Erythrono-1,4-lactone

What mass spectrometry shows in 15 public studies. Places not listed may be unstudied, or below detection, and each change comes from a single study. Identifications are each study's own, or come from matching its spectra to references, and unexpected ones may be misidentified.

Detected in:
- liver (Mus musculus): 2 studies
- bulb (Allium sativum): 1 study
- seedling shoots (Arabidopsis thaliana): 1 study
- cultured cells (Auxenochlorella protothecoides): 1 study
- fruit (Fragaria x ananassa): 1 study
- cerebrospinal fluid (Homo sapiens): 1 study
- breast milk (Homo sapiens): 1 study
- urine (Homo sapiens): 1 study
- blood serum (Homo sapiens): 1 study
- leaf (Lactuca sativa): 1 study
- fruit (Malus domestica): 1 study
- kidney (Mus musculus): 1 study
- lung (Mus musculus): 1 study
- blood plasma (Mus musculus): 1 study
- heart (Mus musculus): 1 study
- brain (Mus musculus): 1 study
- blood serum (Mus musculus): 1 study
- leaf (Ocimum basilicum): 1 study
- whole plant (Oryza sativa): 1 study
- duodenum (Rattus norvegicus): 1 study
- ileum (Rattus norvegicus): 1 study
- heart (Rattus norvegicus): 1 study
- liver (Rattus norvegicus): 1 study
- blood serum (Rattus norvegicus): 1 study
- esophageal epithelium (Rattus norvegicus): 1 study
- fruit (Solanum lycopersicum): 1 study